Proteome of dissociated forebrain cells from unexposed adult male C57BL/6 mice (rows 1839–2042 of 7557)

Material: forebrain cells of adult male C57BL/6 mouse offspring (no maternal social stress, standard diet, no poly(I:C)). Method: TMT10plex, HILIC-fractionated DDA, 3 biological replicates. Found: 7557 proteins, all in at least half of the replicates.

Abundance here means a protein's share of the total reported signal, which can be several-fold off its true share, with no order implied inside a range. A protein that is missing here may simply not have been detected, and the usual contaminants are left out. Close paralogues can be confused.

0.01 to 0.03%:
- Abca2 ATP-binding cassette sub-family A member 2 [P41234]
- Acox3 Peroxisomal acyl-coenzyme A oxidase 3 [Q9EPL9]
- Actr10 Actin-related protein 10 [Q9QZB7]
- Actr2 Actin-related protein 2 [P61161]
- Acy1 Aminoacylase-1 [Q99JW2]
- Adap1 ArfGAP with dual PH domains 1 [E9PY16]
- Afg2a ATPase family gene 2 protein homolog A [Q3UMC0]
- Ak7 Adenylate kinase 7 [Q9D2H2]
- Aldh3b1 Aldehyde dehydrogenase family 3 member B1 [Q80VQ0]
- Alyref THO complex subunit 4 [O08583]
- Anpep Aminopeptidase N [P97449]
- Aqp1 Aquaporin-1 [Q02013]
- Aqr RNA helicase aquarius [Q8CFQ3]
- Arl6 ADP-ribosylation factor-like protein 6 [O88848]
- Arl6ip5 PRA1 family protein 3 [Q8R5J9]
- Arpc1a Actin-related protein 2/3 complex subunit 1A [Q9R0Q6]
- Arvcf Splicing regulator ARVCF [P98203]
- Atp1b2 Sodium/potassium-transporting ATPase subunit beta-2 [P14231]
- Bag2 BAG family molecular chaperone regulator 2 [Q91YN9]
- Banf1 Barrier-to-autointegration factor [O54962]
- Bckdha 2-oxoisovalerate dehydrogenase subunit alpha, mitochondrial [P50136]
- Bod1l Biorientation of chromosomes in cell division protein 1-like 1 [E9Q6J5]
- Brd4 Bromodomain-containing protein 4 [Q9ESU6]
- Capg Macrophage-capping protein [P24452]
- Carhsp1 Calcium-regulated heat stable protein 1 [Q9CR86]
- Cdc42bpa Serine/threonine-protein kinase MRCK alpha [Q3UU96]
- Cdk17 Cyclin-dependent kinase 17 [Q8K0D0]
- Chchd6 MICOS complex subunit Mic25 [Q91VN4]
- Cirbp Cold-inducible RNA-binding protein [P60824]
- Cmas N-acylneuraminate cytidylyltransferase [Q99KK2]
- Cnn2 Calponin-2 [Q08093]
- Cops5 COP9 signalosome complex subunit 5 [O35864]
- Cox5a Cytochrome c oxidase subunit 5A, mitochondrial [P12787]
- Crkl Crk-like protein [P47941]
- Crot Peroxisomal carnitine O-octanoyltransferase [Q9DC50]
- Csnk2a2 Casein kinase II subunit alpha' [O54833]
- Cyb5a Cytochrome b5 [P56395]
- Czib CXXC motif containing zinc binding protein [Q8BHG2]
- Daam2 Disheveled-associated activator of morphogenesis 2 [Q80U19]
- Ddx42 ATP-dependent RNA helicase DDX42 [Q810A7]
- Dnajc7 DnaJ homolog subfamily C member 7 [Q9QYI3]
- Dock4 Dedicator of cytokinesis protein 4 [P59764]
- Dpp10 Inactive dipeptidyl peptidase 10 [Q6NXK7]
- Dtna Dystrobrevin alpha [Q9D2N4]
- Dusp3 Dual specificity protein phosphatase 3 [Q9D7X3]
- Ecpas Proteasome adapter and scaffold protein ECM29 [Q6PDI5]
- Eif2a Eukaryotic translation initiation factor 2A [Q8BJW6]
- Emc7 Endoplasmic reticulum membrane protein complex subunit 7 [Q9EP72]
- Epb41 Protein 4.1 [P48193]
- Erh Enhancer of rudimentary homolog [P84089]
- Etnppl Ethanolamine-phosphate phospho-lyase [Q8BWU8]
- Exoc1 Exocyst complex component 1 [Q6P1Y9]
- Farsa Phenylalanine--tRNA ligase alpha subunit [Q8C0C7]
- Fcho2 F-BAR domain only protein 2 [Q3UQN2]
- Glb1 Beta-galactosidase [P23780]
- Glrx3 Glutaredoxin-3 [Q9CQM9]
- Gnal Guanine nucleotide-binding protein G(olf) subunit alpha [Q8CGK7]
- Gnaq Guanine nucleotide-binding protein G(q) subunit alpha [P21279]
- Gpcpd1 Glycerophosphocholine phosphodiesterase GPCPD1 [Q8C0L9]
- Gsk3b Glycogen synthase kinase-3 beta [Q9WV60]
- Gusb Beta-glucuronidase [P12265]
- H2ax Histone H2AX [P27661]
- Hectd1 E3 ubiquitin-protein ligase HECTD1 [Q69ZR2]
- Hif3a Hypoxia-inducible factor 3-alpha [Q0VBL6]
- Hk2 Hexokinase-2 [O08528]
- Hm13 Signal peptide peptidase [Q9D8V0]
- Hmgcl Hydroxymethylglutaryl-CoA lyase, mitochondrial [P38060]
- Hspa13 Heat shock 70 kDa protein 13 [Q8BM72]
- Htt Huntingtin [P42859]
- Ift122 Intraflagellar transport protein 122 homolog [Q6NWV3]
- Ik Protein Red [Q9Z1M8]
- Inpp5d Phosphatidylinositol 3,4,5-trisphosphate 5-phosphatase 1 [Q9ES52]
- Ipo9 Importin-9 [Q91YE6]
- Jup Junction plakoglobin [Q02257]
- Kank2 KN motif and ankyrin repeat domain-containing protein 2 [Q8BX02]
- Kank3 KN motif and ankyrin repeat domain-containing protein 3 [Q9Z1P7]
- Kcna1 Potassium voltage-gated channel subfamily A member 1 [P16388]
- Kcnab2 Voltage-gated potassium channel subunit beta-2 [P62482]
- Kiaa0513 Uncharacterized protein KIAA0513 [Q8R0A7]
- Klc2 Kinesin light chain 2 [O88448]
- Lgi3 Leucine-rich repeat LGI family member 3 [Q8K406]
- Llgl1 Lethal(2) giant larvae protein homolog 1 [Q80Y17]
- Lman2 Vesicular integral-membrane protein VIP36 [Q9DBH5]
- Lpp Lipoma-preferred partner homolog [Q8BFW7]
- Lrrc47 Leucine-rich repeat-containing protein 47 [Q505F5]
- Lrrc57 Leucine-rich repeat-containing protein 57 [Q9D1G5]
- Madd MAP kinase-activating death domain protein [A2AGR1]
- Man2b1 Lysosomal alpha-mannosidase [O09159]
- Map2k6 Dual specificity mitogen-activated protein kinase kinase 6 [P70236]
- Mecr Enoyl-[acyl-carrier-protein] reductase, mitochondrial [Q9DCS3]
- Mfge8 Lactadherin [P21956]
- Mfn1 Mitofusin-1 [Q811U4]
- Mia2 MIA SH3 domain ER export factor 2 [H3BKH2]
- Mical3 [F-actin]-monooxygenase MICAL3 [Q8CJ19]
- Mpp1 55 kDa erythrocyte membrane protein [P70290]
- Mrps27 Small ribosomal subunit protein mS27 [Q8BK72]
- Mtch2 Mitochondrial carrier homolog 2 [Q791V5]
- Mtx1 Metaxin-1 [P47802]
- Nceh1 Neutral cholesterol ester hydrolase 1 [Q8BLF1]
- Ndrg3 Protein NDRG3 [Q9QYF9]
- Ndufc2 NADH dehydrogenase [ubiquinone] 1 subunit C2 [Q9CQ54]
- Nedd8 Ubiquitin-like protein NEDD8 [P29595]
- Nfs1 Cysteine desulfurase [Q9Z1J3]
- Niban1 Protein Niban 1 [Q3UW53]
- Nptn Neuroplastin [P97300]
- Nucb2 Nucleobindin-2 [P81117]
- Nup188 Nucleoporin NUP188 [Q6ZQH8]
- Nutf2 Nuclear transport factor 2 [P61971]
- Ocln Occludin [Q61146]
- Os9 Protein OS-9 [Q8K2C7]
- Pak1 Serine/threonine-protein kinase PAK 1 [O88643]
- Pald1 Paladin [P70261]
- Palmd Palmdelphin [Q9JHU2]
- Pdk3 [Pyruvate dehydrogenase (acetyl-transferring)] kinase isozyme 3, mitochondrial [Q922H2]
- Pgm3 Phosphoacetylglucosamine mutase [Q9CYR6]
- Pgrmc2 Membrane-associated progesterone receptor component 2 [Q80UU9]
- Phf24 PHD finger protein 24 [Q80TL4]
- Pik3c2a Phosphatidylinositol 4-phosphate 3-kinase C2 domain-containing subunit alpha [Q61194]
- Pik3c3 Phosphatidylinositol 3-kinase catalytic subunit type 3 [Q6PF93]
- Pik3r4 Phosphoinositide 3-kinase regulatory subunit 4 [Q8VD65]
- Pkp4 Plakophilin-4 [Q68FH0]
- Plcb4 Phosphoinositide phospholipase C [Q91UZ1]
- Plpp3 Phospholipid phosphatase 3 [Q99JY8]
- Pltp Phospholipid transfer protein [P55065]
- Pmpca Mitochondrial-processing peptidase subunit alpha [Q9DC61]
- Ppp1r9b Neurabin-2 [Q6R891]
- Ppp6r1 Serine/threonine-protein phosphatase 6 regulatory subunit 1 [Q7TSI3]
- Ppp6r3 Serine/threonine-protein phosphatase 6 regulatory subunit 3 [Q922D4]
- Preb Guanine nucleotide-exchange factor SEC12 [Q9WUQ2]
- Prkaa1 5'-AMP-activated protein kinase catalytic subunit alpha-1 [Q5EG47]
- Prpsap2 Phosphoribosyl pyrophosphate synthase-associated protein 2 [Q8R574]
- Psmb7 Proteasome subunit beta type-7 [P70195]
- Ptges2 Prostaglandin E synthase 2 [Q8BWM0]
- Ptgr3 Prostaglandin reductase-3 [Q8BGC4]
- Ptprm Receptor-type tyrosine-protein phosphatase mu [P28828]
- Rab11fip1 Rab11 family-interacting protein 1 [Q9D620]
- Rab12 Ras-related protein Rab-12 [P35283]
- Rab1b Ras-related protein Rab-1B [Q9D1G1]
- Rab3c Ras-related protein Rab-3C [P62823]
- Rab3gap1 Rab3 GTPase-activating protein catalytic subunit [Q80UJ7]
- Rab5b Ras-related protein Rab-5B [P61021]
- Rad21 Double-strand-break repair protein rad21 homolog [Q61550]
- Rbbp4 Histone-binding protein RBBP4 [Q60972]
- Rbp1 Retinol-binding protein 1 [Q00915]
- Rcc1 Regulator of chromosome condensation [Q8VE37]
- Rmdn1 Regulator of microtubule dynamics protein 1 [Q9DCV4]
- Rnf20 E3 ubiquitin-protein ligase BRE1A [Q5DTM8]
- Rp2 Protein XRP2 [Q9EPK2]
- Rpl14 Large ribosomal subunit protein eL14 [Q9CR57]
- Rpl8 Large ribosomal subunit protein uL2 [P62918]
- Rps24 Small ribosomal subunit protein eS24 [P62849]
- S100a11 Protein S100-A11 [P50543]
- Sar1a Small COPII coat GTPase SAR1A [P36536]
- Sarnp SAP domain-containing ribonucleoprotein [Q9D1J3]
- Sash1 SAM and SH3 domain-containing protein 1 [P59808]
- Sephs1 Selenide, water dikinase 1 [Q8BH69]
- Sf3a2 Splicing factor 3A subunit 2 [Q62203]
- Sfxn1 Sideroflexin-1 [Q99JR1]
- Sh3bgrl3 SH3 domain-binding glutamic acid-rich-like protein 3 [Q91VW3]
- Sin3a Paired amphipathic helix protein Sin3a [Q60520]
- Slc25a23 Mitochondrial adenyl nucleotide antiporter SLC25A23 [Q6GQS1]
- Slc8a2 Sodium/calcium exchanger 2 [Q8K596]
- Smarce1 SWI/SNF-related matrix-associated actin-dependent regulator of chromatin subfamily E member 1 [O54941]
- Smu1 WD40 repeat-containing protein SMU1 [Q3UKJ7]
- Snrpa U1 small nuclear ribonucleoprotein A [Q62189]
- Snta1 Alpha-1-syntrophin [Q61234]
- Snw1 SNW domain-containing protein 1 [Q9CSN1]
- Sorcs2 VPS10 domain-containing receptor SorCS2 [Q9EPR5]
- Spta1 Spectrin alpha chain, erythrocytic 1 [P08032]
- Srgap3 SLIT-ROBO Rho GTPase-activating protein 3 [Q812A2]
- Srrm1 Serine/arginine repetitive matrix protein 1 [Q52KI8]
- Srsf10 Serine/arginine-rich splicing factor 10 [Q9R0U0]
- Srsf6 Serine/arginine-rich splicing factor 6 [Q3TWW8]
- Stat5b/Stat5a Signal transducer and activator of transcription 5B [P42232]
- Stk24 Serine/threonine-protein kinase 24 [Q99KH8]
- Stk39 STE20/SPS1-related proline-alanine-rich protein kinase [Q9Z1W9]
- Stk4 Serine/threonine-protein kinase 4 [Q9JI11]
- Syap1 Synapse-associated protein 1 [Q9D5V6]
- Taok1 Serine/threonine-protein kinase TAO1 [Q5F2E8]
- Tap2 Antigen peptide transporter 2 [P36371]
- Tceal3 Transcription elongation factor A protein-like 3 [Q8R0A5]
- Tfam Transcription factor A, mitochondrial [P40630]
- Tmed10 Transmembrane emp24 domain-containing protein 10 [Q9D1D4]
- Tmed4 Transmembrane emp24 domain-containing protein 4 [Q8R1V4]
- Tmem30a Cell cycle control protein 50A [Q8VEK0]
- Tmem43 Transmembrane protein 43 [Q9DBS1]
- Tmx4 Thioredoxin-related transmembrane protein 4 [Q8C0L0]
- Tns2 Tensin-2 [Q8CGB6]
- Trip12 E3 ubiquitin-protein ligase TRIP12 [G5E870]
- Twf1 Twinfilin-1 [Q91YR1]
- Uaca Uveal autoantigen with coiled-coil domains and ankyrin repeats [Q8CGB3]
- Uba3 NEDD8-activating enzyme E1 catalytic subunit [Q8C878]
- Ube2i SUMO-conjugating enzyme UBC9 [P63280]
- Ube2m NEDD8-conjugating enzyme Ubc12 [P61082]
- Ube4a Ubiquitin conjugation factor E4 A [E9Q735]
- Ubqln1 Ubiquilin-1 [Q8R317]
- Ufd1 Ubiquitin recognition factor in ER-associated degradation protein 1 [P70362]
- Vav1 Proto-oncogene vav [P27870]
- Vps45 Vacuolar protein sorting-associated protein 45 [P97390]
- Vrk1 Serine/threonine-protein kinase VRK1 [Q80X41]
- Vwf von Willebrand factor [Q8CIZ8]
- Xab2 Pre-mRNA-splicing factor SYF1 [Q9DCD2]
- Ybx1 Y-box-binding protein 1 [P62960]
- Yes1 Tyrosine-protein kinase Yes [Q04736]